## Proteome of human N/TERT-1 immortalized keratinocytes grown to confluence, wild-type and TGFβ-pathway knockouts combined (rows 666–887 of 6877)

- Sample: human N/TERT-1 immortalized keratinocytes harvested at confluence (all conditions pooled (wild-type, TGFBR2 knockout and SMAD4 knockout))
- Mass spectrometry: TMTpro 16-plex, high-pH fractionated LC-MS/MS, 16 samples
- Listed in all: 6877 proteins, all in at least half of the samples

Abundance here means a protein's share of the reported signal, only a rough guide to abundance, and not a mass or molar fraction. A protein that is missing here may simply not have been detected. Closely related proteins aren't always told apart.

666. MRPS9 (Small ribosomal subunit protein uS9m) — 300 ppm
667. TUBA4A (Tubulin alpha-4A chain) — 300 ppm
668. NDUFS2 (NADH dehydrogenase [ubiquinone] iron-sulfur protein 2, mitochondrial) — 300 ppm
669. REEP5 (Receptor expression-enhancing protein 5) — 300 ppm
670. PSMC2 (26S proteasome regulatory subunit 7) — 300 ppm
671. INF2 (Inverted formin-2) — 300 ppm
672. RPL9 (Large ribosomal subunit protein uL6) — 300 ppm
673. ACAA1 (3-ketoacyl-CoA thiolase, peroxisomal) — 300 ppm
674. KHDRBS1 (KH domain-containing, RNA-binding, signal transduction-associated protein 1) — 300 ppm
675. RPS15A (Small ribosomal subunit protein uS8) — 300 ppm
676. LAMP2 (Lysosome-associated membrane glycoprotein 2) — 300 ppm
677. CCDC47 (PAT complex subunit CCDC47) — 300 ppm
678. HSPB1 (Heat shock protein beta-1) — 300 ppm
679. NUCB1 (Nucleobindin-1) — 300 ppm
680. MSN (Moesin) — 300 ppm
681. ACOT7 (Cytosolic acyl coenzyme A thioester hydrolase) — 300 ppm
682. ALDH3A2 (Aldehyde dehydrogenase family 3 member A2) — 300 ppm
683. MYDGF (Myeloid-derived growth factor) — 300 ppm
684. PSMC4 (26S proteasome regulatory subunit 6B) — 300 ppm
685. MPRIP (Myosin phosphatase Rho-interacting protein) — 300 ppm
686. PTCD3 (Small ribosomal subunit protein mS39) — 300 ppm
687. GPC1 (Glypican-1) — 290 ppm
688. PBRM1 (Protein polybromo-1) — 290 ppm
689. RPL18A (Large ribosomal subunit protein eL20) — 290 ppm
690. ALDOA (Fructose-bisphosphate aldolase A) — 290 ppm
691. ZNF185 (Zinc finger protein 185) — 290 ppm
692. SGPL1 (Sphingosine-1-phosphate lyase 1) — 290 ppm
693. RANGAP1 (Ran GTPase-activating protein 1) — 290 ppm
694. IFI16 (Gamma-interferon-inducible protein 16) — 290 ppm
695. SEC22B (Vesicle-trafficking protein SEC22b) — 290 ppm
696. TPM4 (Tropomyosin alpha-4 chain) — 290 ppm
697. HDAC2 (Histone deacetylase 2) — 290 ppm
698. CPD (Carboxypeptidase D) — 290 ppm
699. PDS5A (Sister chromatid cohesion protein PDS5 homolog A) — 290 ppm
700. OCIAD2 (OCIA domain-containing protein 2) — 290 ppm
701. CHCHD3 (MICOS complex subunit MIC19) — 290 ppm
702. ABCD3 (ATP-binding cassette sub-family D member 3) — 290 ppm
703. RHOA (Transforming protein RhoA) — 290 ppm
704. VWA8 (von Willebrand factor A domain-containing protein 8) — 290 ppm
705. SLC16A1 (Monocarboxylate transporter 1) — 290 ppm
706. MYL6 (Myosin light polypeptide 6) — 290 ppm
707. AHCTF1 (Protein ELYS) — 290 ppm
708. PRXL2A (Peroxiredoxin-like 2A) — 290 ppm
709. LMAN2 (Vesicular integral-membrane protein VIP36) — 290 ppm
710. RPL26 (Large ribosomal subunit protein uL24) — 290 ppm
711. DPM1 (Dolichol-phosphate mannosyltransferase subunit 1) — 280 ppm
712. IGF2BP2 (Insulin-like growth factor 2 mRNA-binding protein 2) — 280 ppm
713. CEBPZ (CCAAT/enhancer-binding protein zeta) — 280 ppm
714. CPT1A (Carnitine O-palmitoyltransferase 1, liver isoform) — 280 ppm
715. CD59 (CD59 glycoprotein) — 280 ppm
716. PSMA1 (Proteasome subunit alpha type-1) — 280 ppm
717. CAPRIN1 (Caprin-1) — 280 ppm
718. H1-0 (Histone H1.0) — 280 ppm
719. TFAM (Transcription factor A, mitochondrial) — 280 ppm
720. PPP2R1A (Serine/threonine-protein phosphatase 2A 65 kDa regulatory subunit A alpha isoform) — 280 ppm
721. KRT13 (Keratin, type I cytoskeletal 13) — 280 ppm
722. DDX42 (ATP-dependent RNA helicase DDX42) — 280 ppm
723. CUX1 (Homeobox protein cut-like 1) — 280 ppm
724. COPB2 (Coatomer subunit beta') — 280 ppm
725. CLCA2 (Calcium-activated chloride channel regulator 2) — 280 ppm
726. SERBP1 (SERPINE1 mRNA-binding protein 1) — 280 ppm
727. RPL12 (Large ribosomal subunit protein uL11) — 280 ppm
728. SYMPK (Symplekin) — 280 ppm
729. RUVBL1 (RuvB-like 1) — 280 ppm
730. NUDT21 (Cleavage and polyadenylation specificity factor subunit 5) — 280 ppm
731. MAN2A1 (Alpha-mannosidase 2) — 280 ppm
732. OSBPL8 (Oxysterol-binding protein-related protein 8) — 280 ppm
733. GNL2 (Nucleolar GTP-binding protein 2) — 270 ppm
734. SLMAP (Sarcolemmal membrane-associated protein) — 270 ppm
735. CYP51A1 (Lanosterol 14-alpha demethylase) — 270 ppm
736. TMX1 (Thioredoxin-related transmembrane protein 1) — 270 ppm
737. RPL19 (Large ribosomal subunit protein eL19) — 270 ppm
738. IARS1 (Isoleucine--tRNA ligase, cytoplasmic) — 270 ppm
739. MCM5 (DNA replication licensing factor MCM5) — 270 ppm
740. CPSF1 (Cleavage and polyadenylation specificity factor subunit 1) — 270 ppm
741. GAR1 (H/ACA ribonucleoprotein complex subunit 1) — 270 ppm
742. PGAM5 (Serine/threonine-protein phosphatase PGAM5, mitochondrial) — 270 ppm
743. MCM7 (DNA replication licensing factor MCM7) — 270 ppm
744. CRYZ (Quinone oxidoreductase) — 270 ppm
745. NOC3L (Nucleolar complex protein 3 homolog) — 270 ppm
746. CNP (2',3'-cyclic-nucleotide 3'-phosphodiesterase) — 270 ppm
747. LYAR (Cell growth-regulating nucleolar protein) — 270 ppm
748. CRTAP (Cartilage-associated protein) — 270 ppm
749. MVP (Major vault protein) — 270 ppm
750. HEXA (Beta-hexosaminidase subunit alpha) — 270 ppm
751. DAP3 (Small ribosomal subunit protein mS29) — 270 ppm
752. RCC1 (Regulator of chromosome condensation) — 270 ppm
753. BSG (Basigin) — 270 ppm
754. SMU1 (WD40 repeat-containing protein SMU1) — 270 ppm
755. GLB1 (Beta-galactosidase) — 270 ppm
756. LRP1 (Prolow-density lipoprotein receptor-related protein 1) — 270 ppm
757. RDH11 (Retinol dehydrogenase 11) — 270 ppm
758. EXOSC10 (Exosome complex component 10) — 270 ppm
759. ALDH1B1 (Aldehyde dehydrogenase X, mitochondrial) — 270 ppm
760. UTP6 (U3 small nucleolar RNA-associated protein 6 homolog) — 270 ppm
761. NUP153 (Nuclear pore complex protein Nup153) — 270 ppm
762. PDS5B (Sister chromatid cohesion protein PDS5 homolog B) — 270 ppm
763. MCM6 (DNA replication licensing factor MCM6) — 270 ppm
764. MGST1 (Microsomal glutathione S-transferase 1) — 270 ppm
765. CPSF6 (Cleavage and polyadenylation specificity factor subunit 6) — 270 ppm
766. COPB1 (Coatomer subunit beta) — 270 ppm
767. LAMA5 (Laminin subunit alpha-5) — 270 ppm
768. PES1 (Pescadillo homolog) — 270 ppm
769. SEC11A (Signal peptidase complex catalytic subunit SEC11A) — 270 ppm
770. GBA1 (Lysosomal acid glucosylceramidase) — 260 ppm
771. AGK (Acylglycerol kinase, mitochondrial) — 260 ppm
772. EEF1B2 (Elongation factor 1-beta) — 260 ppm
773. COL12A1 (Collagen alpha-1(XII) chain) — 260 ppm
774. PGK1 (Phosphoglycerate kinase 1) — 260 ppm
775. SRP14 (Signal recognition particle 14 kDa protein) — 260 ppm
776. SPCS2 (Signal peptidase complex subunit 2) — 260 ppm
777. POFUT1 (GDP-fucose protein O-fucosyltransferase 1) — 260 ppm
778. API5 (Apoptosis inhibitor 5) — 260 ppm
779. CDC42 (Cell division control protein 42 homolog) — 260 ppm
780. MRTO4 (mRNA turnover protein 4 homolog) — 260 ppm
781. HDAC1 (Histone deacetylase 1) — 260 ppm
782. IGF2BP3 (Insulin-like growth factor 2 mRNA-binding protein 3) — 260 ppm
783. PSIP1 (PC4 and SFRS1-interacting protein) — 260 ppm
784. YLPM1 (YLP motif-containing protein 1) — 260 ppm
785. CAPZA1 (F-actin-capping protein subunit alpha-1) — 260 ppm
786. SNU13 (NHP2-like protein 1) — 260 ppm
787. MYH10 (Myosin-10) — 260 ppm
788. DHX30 (ATP-dependent RNA helicase DHX30) — 260 ppm
789. ATP2C1 (Calcium-transporting ATPase type 2C member 1) — 260 ppm
790. WDR1 (WD repeat-containing protein 1) — 260 ppm
791. FXR1 (RNA-binding protein FXR1) — 260 ppm
792. GGH (Gamma-glutamyl hydrolase) — 260 ppm
793. TMED7 (Transmembrane emp24 domain-containing protein 7) — 250 ppm
794. SMCHD1 (Structural maintenance of chromosomes flexible hinge domain-containing protein 1) — 250 ppm
795. PSMC3 (26S proteasome regulatory subunit 6A) — 250 ppm
796. DBN1 (Drebrin) — 250 ppm
797. NDUFS3 (NADH dehydrogenase [ubiquinone] iron-sulfur protein 3, mitochondrial) — 250 ppm
798. SLC27A4 (Long-chain fatty acid transport protein 4) — 250 ppm
799. RBM39 (RNA-binding protein 39) — 250 ppm
800. AQR (RNA helicase aquarius) — 250 ppm
801. BAZ1B (Tyrosine-protein kinase BAZ1B) — 250 ppm
802. RBM17 (Splicing factor 45) — 250 ppm
803. SUN1 (SUN domain-containing protein 1) — 250 ppm
804. POP1 (Ribonucleases P/MRP protein subunit POP1) — 250 ppm
805. TAP1 (Antigen peptide transporter 1) — 250 ppm
806. ACLY (ATP-citrate synthase) — 250 ppm
807. RPL30 (Large ribosomal subunit protein eL30) — 250 ppm
808. PSPC1 (Paraspeckle component 1) — 250 ppm
809. MCM3 (DNA replication licensing factor MCM3) — 250 ppm
810. RPL21 (Large ribosomal subunit protein eL21) — 250 ppm
811. ARPC1B (Actin-related protein 2/3 complex subunit 1B) — 250 ppm
812. G3BP1 (Ras GTPase-activating protein-binding protein 1) — 250 ppm
813. SRPRB (Signal recognition particle receptor subunit beta) — 250 ppm
814. CAP1 (Adenylyl cyclase-associated protein 1) — 250 ppm
815. TNKS1BP1 (182 kDa tankyrase-1-binding protein) — 250 ppm
816. ACSL4 (Long-chain-fatty-acid--CoA ligase 4) — 250 ppm
817. MRPL37 (Large ribosomal subunit protein mL37) — 250 ppm
818. PPP1R12A (Protein phosphatase 1 regulatory subunit 12A) — 250 ppm
819. PSMA3 (Proteasome subunit alpha type-3) — 250 ppm
820. MIPEP (Mitochondrial intermediate peptidase) — 240 ppm
821. NDUFA10 (NADH dehydrogenase [ubiquinone] 1 alpha subcomplex subunit 10, mitochondrial) — 240 ppm
822. TKT (Transketolase) — 240 ppm
823. WDR43 (WD repeat-containing protein 43) — 240 ppm
824. CDK11B (Cyclin-dependent kinase 11B) — 240 ppm
825. MRPS2 (Small ribosomal subunit protein uS2m) — 240 ppm
826. BMS1 (Ribosome biogenesis protein BMS1 homolog) — 240 ppm
827. MLEC (Malectin) — 240 ppm
828. RPS15 (Small ribosomal subunit protein uS19) — 240 ppm
829. FAM83B (Protein FAM83B) — 240 ppm
830. TARDBP (TAR DNA-binding protein 43) — 240 ppm
831. CSNK1A1 (Casein kinase I isoform alpha) — 240 ppm
832. RIF1 (Telomere-associated protein RIF1) — 240 ppm
833. BOP1 (Ribosome biogenesis protein BOP1) — 240 ppm
834. MARCKS (Myristoylated alanine-rich C-kinase substrate) — 240 ppm
835. PSMA4 (Proteasome subunit alpha type-4) — 240 ppm
836. RSF1 (Remodeling and spacing factor 1) — 240 ppm
837. EIF4G2 (Eukaryotic translation initiation factor 4 gamma 2) — 240 ppm
838. SPINT1 (Kunitz-type protease inhibitor 1) — 240 ppm
839. CBX3 (Chromobox protein homolog 3) — 240 ppm
840. MRPL45 (Large ribosomal subunit protein mL45) — 240 ppm
841. ATP2B1 (Plasma membrane calcium-transporting ATPase 1) — 240 ppm
842. RPS24 (Small ribosomal subunit protein eS24) — 240 ppm
843. BRIX1 (Ribosome biogenesis protein BRX1 homolog) — 240 ppm
844. PRP4K (Serine/threonine-protein kinase PRP4 homolog) — 240 ppm
845. MRPS5 (Small ribosomal subunit protein uS5m) — 240 ppm
846. NDUFA6 (NADH dehydrogenase [ubiquinone] 1 alpha subcomplex subunit 6) — 240 ppm
847. POLR2B (DNA-directed RNA polymerase II subunit RPB2) — 240 ppm
848. DHRS4 (Dehydrogenase/reductase SDR family member 4) — 240 ppm
849. RAB3D (Ras-related protein Rab-3D) — 240 ppm
850. APP (Amyloid-beta precursor protein) — 240 ppm
851. NDUFV2 (NADH dehydrogenase [ubiquinone] flavoprotein 2, mitochondrial) — 240 ppm
852. CSE1L (Exportin-2) — 240 ppm
853. PSMA7 (Proteasome subunit alpha type-7) — 240 ppm
854. SVIL (Supervillin) — 240 ppm
855. GOLGA5 (Golgin subfamily A member 5) — 240 ppm
856. NAPA (Alpha-soluble NSF attachment protein) — 240 ppm
857. SFXN1 (Sideroflexin-1) — 240 ppm
858. HNRNPH2 (Heterogeneous nuclear ribonucleoprotein H2) — 240 ppm
859. POLR1A (DNA-directed RNA polymerase I subunit RPA1) — 230 ppm
860. GNS (N-acetylglucosamine-6-sulfatase) — 230 ppm
861. SUN2 (SUN domain-containing protein 2) — 230 ppm
862. NCBP1 (Nuclear cap-binding protein subunit 1) — 230 ppm
863. RAB5A (Ras-related protein Rab-5A) — 230 ppm
864. GRN (Progranulin) — 230 ppm
865. HACD3 (Very-long-chain (3R)-3-hydroxyacyl-CoA dehydratase 3) — 230 ppm
866. MAGOH (Protein mago nashi homolog) — 230 ppm
867. FGFBP1 (Fibroblast growth factor-binding protein 1) — 230 ppm
868. TMF1 (TATA element modulatory factor) — 230 ppm
869. COX5B (Cytochrome c oxidase subunit 5B, mitochondrial) — 230 ppm
870. GALNT7 (N-acetylgalactosaminyltransferase 7) — 230 ppm
871. PDIA5 (Protein disulfide-isomerase A5) — 230 ppm
872. OAS2 (2'-5'-oligoadenylate synthase 2) — 230 ppm
873. SNRNP40 (U5 small nuclear ribonucleoprotein 40 kDa protein) — 230 ppm
874. RPL32 (Large ribosomal subunit protein eL32) — 230 ppm
875. SNW1 (SNW domain-containing protein 1) — 230 ppm
876. SNRPD3 (Small nuclear ribonucleoprotein Sm D3) — 230 ppm
877. TAP2 (Antigen peptide transporter 2) — 230 ppm
878. YES1 (Tyrosine-protein kinase Yes) — 230 ppm
879. MRPS34 (Small ribosomal subunit protein mS34) — 230 ppm
880. EBNA1BP2 (Probable rRNA-processing protein EBP2) — 230 ppm
881. NDUFA9 (NADH dehydrogenase [ubiquinone] 1 alpha subcomplex subunit 9, mitochondrial) — 230 ppm
882. H1-4 (Histone H1.4) — 230 ppm
883. DDX54 (ATP-dependent RNA helicase DDX54) — 230 ppm
884. ALDH2 (Aldehyde dehydrogenase, mitochondrial) — 230 ppm
885. RARS1 (Arginine--tRNA ligase, cytoplasmic) — 230 ppm
886. RAI14 (Ankycorbin) — 230 ppm
887. TBL2 (Transducin beta-like protein 2) — 230 ppm